Small molecules identified in the broth of a spiced soup

Broth from an 'immune boost' soup was extracted with ethanol and analysed by reversed-phase LC-MS/MS in positive ion mode. Compounds were named by matching fragmentation spectra to libraries.

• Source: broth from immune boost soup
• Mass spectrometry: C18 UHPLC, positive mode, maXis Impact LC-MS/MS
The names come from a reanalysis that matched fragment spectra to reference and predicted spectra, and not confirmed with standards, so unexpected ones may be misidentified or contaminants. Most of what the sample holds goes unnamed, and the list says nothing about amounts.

6-Gingerol; Glu-Tyr; Glutamyl-S-allylcysteine; N6-Succinyladenosine; Piperanine; Piperine; Piperylin; Tryptophan; Tyrosine.

Several matches trace back to individual ingredients: piperine, piperanine and piperylin are pungent amides of black pepper, 6-gingerol is the main pungent compound of fresh ginger, and glutamyl-S-allylcysteine is a sulfur-containing dipeptide characteristic of garlic.